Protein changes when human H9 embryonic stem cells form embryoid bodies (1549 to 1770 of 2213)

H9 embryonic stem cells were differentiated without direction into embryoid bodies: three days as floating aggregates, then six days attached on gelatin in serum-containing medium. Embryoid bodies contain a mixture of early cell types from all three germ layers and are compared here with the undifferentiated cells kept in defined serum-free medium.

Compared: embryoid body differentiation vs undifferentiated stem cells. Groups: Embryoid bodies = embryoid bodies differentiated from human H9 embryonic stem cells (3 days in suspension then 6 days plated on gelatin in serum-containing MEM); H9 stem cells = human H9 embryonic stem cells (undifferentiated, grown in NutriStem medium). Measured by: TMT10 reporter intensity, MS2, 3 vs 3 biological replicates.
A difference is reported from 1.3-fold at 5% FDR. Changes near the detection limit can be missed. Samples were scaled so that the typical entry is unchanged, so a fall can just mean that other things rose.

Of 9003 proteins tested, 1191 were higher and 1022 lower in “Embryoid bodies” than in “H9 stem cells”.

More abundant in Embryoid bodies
ZNF512 (Zinc finger protein 512)	1.4x, 3/3 agree
MACROH2A1 (Core histone macro-H2A.1)	1.4x, 3/3 agree
VPS11 (Vacuolar protein sorting-associated protein 11 homolog)	1.4x, 3/3 agree
CASP1/CARD16 (Caspase-1)	1.4x, 3/3 agree
SPAG1 (Sperm-associated antigen 1)	1.4x, 3/3 agree
HOOK3 (Protein Hook homolog 3)	1.4x, 3/3 agree
PDLIM2 (PDZ and LIM domain protein 2)	1.4x, 3/3 agree
PSME1 (Proteasome activator complex subunit 1)	1.4x, 3/3 agree
MAP9 (Microtubule-associated protein 9)	1.4x, 3/3 agree
ERO1A (ERO1-like protein alpha)	1.4x, 3/3 agree
HSPA12A (Heat shock 70 kDa protein 12A)	1.4x, 3/3 agree
CUL5 (Cullin-5)	1.4x, 3/3 agree
HS1BP3 (HCLS1-binding protein 3)	1.4x, 3/3 agree
STX2 (Syntaxin-2)	1.4x, 3/3 agree
ABCA2 (ATP-binding cassette sub-family A member 2)	1.4x, 3/3 agree
GRHPR (Glyoxylate reductase/hydroxypyruvate reductase)	1.4x, 3/3 agree
CBR4 (3-oxoacyl-[acyl-carrier-protein] reductase)	1.4x, 3/3 agree
KIF17 (Kinesin-like protein KIF17)	1.4x, 3/3 agree
MOB3A (MOB kinase activator 3A)	1.4x, 3/3 agree
NUBPL (Iron-sulfur cluster transfer protein NUBPL)	1.4x, 3/3 agree
CLTB (Clathrin light chain B)	1.4x, 3/3 agree
PHF2 (Lysine-specific demethylase PHF2)	1.4x, 3/3 agree
FERMT3 (Fermitin family homolog 3)	1.4x, 3/3 agree
MCFD2 (Multiple coagulation factor deficiency protein 2)	1.4x, 3/3 agree
RCCD1 (RCC1 domain-containing protein 1)	1.4x, 3/3 agree
EPB41L3 (Erythrocyte membrane protein band 4.1 like 3)	1.4x, 3/3 agree
ZFP91 (E3 ubiquitin-protein ligase ZFP91)	1.4x, 3/3 agree
GPSM1 (G-protein-signaling modulator 1)	1.4x, 3/3 agree
TRAF3IP1 (TRAF3-interacting protein 1)	1.4x, 3/3 agree
SLC41A3 (Solute carrier family 41 member 3)	1.4x, 3/3 agree
VIM (Vimentin)	1.4x, 3/3 agree
CEP41 (Centrosomal protein of 41 kDa)	1.4x, 3/3 agree
PPP1R9B (Neurabin-2)	1.4x, 3/3 agree
TGFBRAP1 (Transforming growth factor-beta receptor-associated protein 1)	1.4x, 3/3 agree
TMEM245 (Transmembrane protein 245)	1.4x, 3/3 agree
GRAMD4 (GRAM domain-containing protein 4)	1.4x, 3/3 agree
ELMOD2 (ELMO domain-containing protein 2)	1.4x, 3/3 agree
SOX3 (Transcription factor SOX-3)	1.4x, 3/3 agree
TERF2IP (Telomeric repeat-binding factor 2-interacting protein 1)	1.4x, 3/3 agree
MBD2 (Methyl-CpG-binding domain protein 2)	1.4x, 3/3 agree
DYNC2H1 (Cytoplasmic dynein 2 heavy chain 1)	1.4x, 3/3 agree
GDPD1 (Lysophospholipase D GDPD1)	1.4x, 3/3 agree
TMSB4X (Thymosin beta-4)	1.4x, 3/3 agree
HPF1 (Histone PARylation factor 1)	1.4x, 3/3 agree
PKIA (cAMP-dependent protein kinase inhibitor alpha)	1.4x, 3/3 agree
RAB3IP (Rab-3A-interacting protein)	1.4x, 3/3 agree
SOAT1 (Sterol O-acyltransferase 1)	1.4x, 3/3 agree
PPM1L (Protein phosphatase 1L)	1.4x, 3/3 agree
KDM1B (Lysine-specific histone demethylase 2)	1.4x, 3/3 agree
SEMA3F (Semaphorin-3F)	1.4x, 3/3 agree
ZKSCAN1 (Zinc finger protein with KRAB and SCAN domains 1)	1.4x, 3/3 agree
PTPRJ (Receptor-type tyrosine-protein phosphatase eta)	1.4x, 3/3 agree
BAG1 (BAG family molecular chaperone regulator 1)	1.4x, 3/3 agree
B3GAT3 (Galactosylgalactosylxylosylprotein 3-beta-glucuronosyltransferase 3)	1.4x, 3/3 agree
ASTN2 (Astrotactin-2)	1.4x, 3/3 agree
AMOTL2 (Angiomotin-like protein 2)	1.4x, 3/3 agree
RABL2B/RABL2A (Rab-like protein 2B)	1.4x, 3/3 agree
IFT57 (Intraflagellar transport protein 57 homolog)	1.4x, 3/3 agree
CASP4 (Caspase-4)	1.4x, 3/3 agree
BDH2 (Dehydrogenase/reductase SDR family member 6)	1.4x, 3/3 agree
CBX5 (Chromobox protein homolog 5)	1.4x, 3/3 agree
ZMAT3 (Zinc finger matrin-type protein 3)	1.4x, 3/3 agree
CYGB (Cytoglobin)	1.4x, 3/3 agree
MYH9 (Myosin-9)	1.4x, 3/3 agree
ATP9A (Probable phospholipid-transporting ATPase IIA)	1.4x, 3/3 agree
ALDH1L1 (Cytosolic 10-formyltetrahydrofolate dehydrogenase)	1.4x, 3/3 agree
GAS2L3 (GAS2-like protein 3)	1.4x, 3/3 agree
COMMD7 (COMM domain-containing protein 7)	1.4x, 3/3 agree
PPT2 (Lysosomal thioesterase PPT2)	1.4x, 3/3 agree
LCORL (Ligand dependent nuclear receptor corepressor like)	1.4x, 3/3 agree
RBMS1 (RNA-binding motif, single-stranded-interacting protein 1)	1.4x, 3/3 agree
NCOR1 (Nuclear receptor corepressor 1)	1.4x, 3/3 agree
COMMD8 (COMM domain-containing protein 8)	1.4x, 3/3 agree
ACTN4 (Alpha-actinin-4)	1.4x, 3/3 agree
FNDC3A (Fibronectin type-III domain-containing protein 3A)	1.4x, 3/3 agree
GALK2 (N-acetylgalactosamine kinase)	1.4x, 3/3 agree
MXRA8 (Matrix remodeling-associated protein 8)	1.4x, 3/3 agree
LRP4 (Low-density lipoprotein receptor-related protein 4)	1.4x, 3/3 agree
STX12 (Syntaxin-12)	1.4x, 3/3 agree
MTFR1L (Mitochondrial fission regulator 1-like)	1.4x, 3/3 agree
PEX12 (Peroxisome assembly protein 12)	1.4x, 3/3 agree
COMMD2 (COMM domain-containing protein 2)	1.4x, 3/3 agree
EFNB1 (Ephrin-B1)	1.4x, 3/3 agree
PCDH7 (Protocadherin-7)	1.4x, 3/3 agree
ZHX1 (Zinc fingers and homeoboxes protein 1)	1.4x, 3/3 agree
RBM4B (RNA-binding protein 4B)	1.4x, 3/3 agree
PBK (Lymphokine-activated killer T-cell-originated protein kinase)	1.4x, 3/3 agree
IFT172 (Intraflagellar transport protein 172 homolog)	1.4x, 3/3 agree
PFKM (ATP-dependent 6-phosphofructokinase, muscle type)	1.4x, 3/3 agree
ATM (Serine-protein kinase ATM)	1.4x, 3/3 agree
LPP (Lipoma-preferred partner)	1.4x, 3/3 agree
ASMTL (Probable bifunctional dTTP/UTP pyrophosphatase/methyltransferase protein)	1.4x, 3/3 agree
TOLLIP (Toll-interacting protein)	1.4x, 3/3 agree
KTN1 (Kinectin)	1.4x, 3/3 agree
TMX4 (Thioredoxin-related transmembrane protein 4)	1.4x, 3/3 agree
PLXND1 (Plexin-D1)	1.4x, 3/3 agree
HECTD4 (Probable E3 ubiquitin-protein ligase HECTD4)	1.4x, 3/3 agree
VAMP3 (Vesicle-associated membrane protein 3)	1.4x, 3/3 agree
PCYOX1 (Prenylcysteine oxidase 1)	1.4x, 3/3 agree
LXN (Latexin)	1.4x, 3/3 agree
FN3KRP (Ketosamine-3-kinase)	1.4x, 3/3 agree
CCDC50 (Coiled-coil domain-containing protein 50)	1.4x, 3/3 agree
PON2 (Serum paraoxonase/arylesterase 2)	1.4x, 3/3 agree
ABHD6 (Monoacylglycerol lipase ABHD6)	1.4x, 3/3 agree
REEP3 (Receptor expression-enhancing protein 3)	1.4x, 3/3 agree
CA14 (Carbonic anhydrase 14)	1.4x, 3/3 agree
RELA (Transcription factor p65)	1.4x, 3/3 agree
RENBP (N-acylglucosamine 2-epimerase)	1.4x, 3/3 agree
HEXA (Beta-hexosaminidase subunit alpha)	1.4x, 3/3 agree
FOSL2 (Fos-related antigen 2)	1.4x, 3/3 agree
PDLIM4 (PDZ and LIM domain protein 4)	1.4x, 3/3 agree

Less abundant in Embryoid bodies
ARID3B (AT-rich interactive domain-containing protein 3B)	1.3x, 3/3 agree
TPX2 (Targeting protein for Xklp2)	1.3x, 3/3 agree
CHAF1A (Chromatin assembly factor 1 subunit A)	1.3x, 3/3 agree
RPS21 (Small ribosomal subunit protein eS21)	1.3x, 3/3 agree
CCDC86 (Coiled-coil domain-containing protein 86)	1.3x, 3/3 agree
ATP2A3 (Sarcoplasmic/endoplasmic reticulum calcium ATPase 3)	1.3x, 3/3 agree
TWNK (Twinkle mtDNA helicase)	1.3x, 3/3 agree
BEND3 (BEN domain-containing protein 3)	1.3x, 3/3 agree
LRRN1 (Leucine-rich repeat neuronal protein 1)	1.3x, 3/3 agree
RBPMS (RNA-binding protein with multiple splicing)	1.3x, 3/3 agree
URB2 (Unhealthy ribosome biogenesis protein 2 homolog)	1.3x, 3/3 agree
CERS2 (Ceramide synthase 2)	1.3x, 3/3 agree
TXNDC15 (Thioredoxin domain-containing protein 15)	1.3x, 3/3 agree
DNAJC18 (DnaJ homolog subfamily C member 18)	1.3x, 3/3 agree
CGAS (Cyclic GMP-AMP synthase)	1.3x, 3/3 agree
METTL2B (tRNA N(3)-cytidine methyltransferase METTL2B)	1.3x, 3/3 agree
PAK1IP1 (p21-activated protein kinase-interacting protein 1)	1.3x, 3/3 agree
ALKBH6 (Probable RNA/DNA demethylase ALKBH6)	1.3x, 3/3 agree
UCKL1 (Uridine-cytidine kinase-like 1)	1.3x, 3/3 agree
MRPL21 (Large ribosomal subunit protein bL21m)	1.3x, 3/3 agree
CCDC6 (Coiled-coil domain-containing protein 6)	1.3x, 3/3 agree
ZFPL1 (Zinc finger protein-like 1)	1.3x, 3/3 agree
FGFR1 (Fibroblast growth factor receptor 1)	1.3x, 3/3 agree
IMP3 (U3 small nucleolar ribonucleoprotein protein IMP3)	1.3x, 3/3 agree
CPTP (Ceramide-1-phosphate transfer protein)	1.3x, 3/3 agree
EIF1/EIF1B (Eukaryotic translation initiation factor 1)	1.3x, 3/3 agree
PER1 (Period circadian protein homolog 1)	1.3x, 3/3 agree
DYSF (Dysferlin)	1.3x, 3/3 agree
PDCD11 (Protein RRP5 homolog)	1.3x, 3/3 agree
TMED3 (Transmembrane emp24 domain-containing protein 3)	1.3x, 3/3 agree
SRM (Spermidine synthase)	1.3x, 3/3 agree
SCO1 (Protein SCO1 homolog, mitochondrial)	1.3x, 3/3 agree
PTCD1 (Pentatricopeptide repeat-containing protein 1, mitochondrial)	1.3x, 3/3 agree
ADRM1 (Proteasomal ubiquitin receptor ADRM1)	1.3x, 3/3 agree
CDC26 (Anaphase-promoting complex subunit CDC26)	1.3x, 3/3 agree
GTPBP4 (GTP-binding protein 4)	1.3x, 3/3 agree
RPS7 (Small ribosomal subunit protein eS7)	1.3x, 3/3 agree
RPS15A (Small ribosomal subunit protein uS8)	1.3x, 3/3 agree
ARMC5 (Armadillo repeat-containing protein 5)	1.3x, 3/3 agree
DMXL1 (DmX-like protein 1)	1.3x, 3/3 agree
PRR11 (Proline-rich protein 11)	1.3x, 3/3 agree
CCNDBP1 (Cyclin-D1-binding protein 1)	1.3x, 3/3 agree
RRP36 (Ribosomal RNA processing protein 36 homolog)	1.3x, 3/3 agree
CC2D1A (Coiled-coil and C2 domain-containing protein 1A)	1.3x, 3/3 agree
RAP1GAP (Rap1 GTPase-activating protein 1)	1.3x, 3/3 agree
CDC37L1 (Hsp90 co-chaperone Cdc37-like 1)	1.3x, 3/3 agree
TIMM8B (Mitochondrial import inner membrane translocase subunit Tim8 B)	1.3x, 3/3 agree
DDX49 (Probable ATP-dependent RNA helicase DDX49)	1.3x, 3/3 agree
UXS1 (UDP-glucuronic acid decarboxylase 1)	1.3x, 3/3 agree
PSRC1 (Proline/serine-rich coiled-coil protein 1)	1.3x, 3/3 agree
TCF3 (Transcription factor E2-alpha)	1.3x, 3/3 agree
AKIRIN2 (Akirin-2)	1.3x, 3/3 agree
DIRAS1 (GTP-binding protein Di-Ras1)	1.3x, 3/3 agree
NMD3 (60S ribosomal export protein NMD3)	1.3x, 3/3 agree
RPL38 (Large ribosomal subunit protein eL38)	1.3x, 3/3 agree
MRPL20 (Large ribosomal subunit protein bL20m)	1.3x, 3/3 agree
EIF2S2 (Eukaryotic translation initiation factor 2 subunit 2)	1.3x, 3/3 agree
GRPEL2 (GrpE protein homolog 2, mitochondrial)	1.3x, 3/3 agree
ABCF2 (ATP-binding cassette sub-family F member 2)	1.3x, 3/3 agree
PYCR2 (Pyrroline-5-carboxylate reductase 2)	1.3x, 3/3 agree
MAGED4 (Melanoma-associated antigen D4)	1.3x, 3/3 agree
RBIS (Ribosomal biogenesis factor)	1.3x, 3/3 agree
LRPPRC (Leucine-rich PPR motif-containing protein, mitochondrial)	1.3x, 3/3 agree
PABPC4 (Polyadenylate-binding protein 4)	1.3x, 3/3 agree
SLC26A6 (Solute carrier family 26 member 6)	1.3x, 3/3 agree
SLC27A3 (Long-chain fatty acid transport protein 3)	1.3x, 3/3 agree
MNAT1 (CDK-activating kinase assembly factor MAT1)	1.3x, 3/3 agree
DUSP16 (Dual specificity protein phosphatase 16)	1.3x, 3/3 agree
NCLN (BOS complex subunit NCLN)	1.3x, 3/3 agree
ZFHX2 (Zinc finger homeobox protein 2)	1.3x, 3/3 agree
UNC5B (Netrin receptor UNC5B)	1.3x, 3/3 agree
RPS5 (Small ribosomal subunit protein uS7)	1.3x, 3/3 agree
DNMT1 (DNA (cytosine-5)-methyltransferase 1)	1.3x, 3/3 agree
HSPA6/HSPA7 (Heat shock 70 kDa protein 6)	1.3x, 3/3 agree
C1QBP (Complement component 1 Q subcomponent-binding protein, mitochondrial)	1.3x, 3/3 agree
CCDC180 (Coiled-coil domain-containing protein 180)	1.3x, 3/3 agree
MRPL14 (Large ribosomal subunit protein uL14m)	1.3x, 3/3 agree
COA3 (Cytochrome c oxidase assembly factor 3 homolog, mitochondrial)	1.3x, 3/3 agree
UTP3 (Something about silencing protein 10)	1.3x, 3/3 agree
PKP3 (Plakophilin-3)	1.3x, 3/3 agree
AMBRA1 (Activating molecule in BECN1-regulated autophagy protein 1)	1.3x, 3/3 agree
RPS15 (Small ribosomal subunit protein uS19)	1.3x, 3/3 agree
SYT1 (Synaptotagmin-1)	1.3x, 3/3 agree
SKA1 (SKA complex subunit 1)	1.3x, 3/3 agree
TELO2 (Telomere length regulation protein TEL2 homolog)	1.3x, 3/3 agree
UTP20 (Small subunit processome component 20 homolog)	1.3x, 3/3 agree
DIPK2A (Divergent protein kinase domain 2A)	1.3x, 3/3 agree
NT5C3A (Cytosolic 5'-nucleotidase 3A)	1.3x, 3/3 agree
MIOS (GATOR2 complex protein MIOS)	1.3x, 3/3 agree
HSPE1 (10 kDa heat shock protein, mitochondrial)	1.3x, 3/3 agree
DHX33 (ATP-dependent RNA helicase DHX33)	1.3x, 3/3 agree
IMPDH1 (Inosine-5'-monophosphate dehydrogenase 1)	1.3x, 3/3 agree
PABPC1 (Polyadenylate-binding protein 1)	1.3x, 3/3 agree
UCHL1 (Ubiquitin carboxyl-terminal hydrolase isozyme L1)	1.3x, 3/3 agree
CCDC138 (Coiled-coil domain-containing protein 138)	1.3x, 3/3 agree
MRPS27 (Small ribosomal subunit protein mS27)	1.3x, 3/3 agree
GARS1 (Glycine--tRNA ligase)	1.3x, 3/3 agree
RNF138 (E3 ubiquitin-protein ligase RNF138)	1.3x, 3/3 agree
WDR74 (WD repeat-containing protein 74)	1.3x, 3/3 agree
ITM2B (Integral membrane protein 2B)	1.3x, 3/3 agree
RPL13A (Large ribosomal subunit protein uL13)	1.3x, 3/3 agree
RPS6 (Small ribosomal subunit protein eS6)	1.3x, 3/3 agree
RNF181 (E3 ubiquitin-protein ligase RNF181)	1.3x, 3/3 agree
UBE2T (Ubiquitin-conjugating enzyme E2 T)	1.3x, 3/3 agree
RRP12 (RRP12-like protein)	1.3x, 3/3 agree
NUS1 (Dehydrodolichyl diphosphate synthase complex subunit NUS1)	1.3x, 3/3 agree
TRUB2 (Pseudouridylate synthase TRUB2, mitochondrial)	1.3x, 3/3 agree
JPT1 (Jupiter microtubule associated homolog 1)	1.3x, 3/3 agree
DTX2 (Probable E3 ubiquitin-protein ligase DTX2)	1.3x, 3/3 agree
DCAF12L1 (DDB1- and CUL4-associated factor 12-like protein 1)	1.3x, 3/3 agree
LSG1 (Large subunit GTPase 1 homolog)	1.3x, 3/3 agree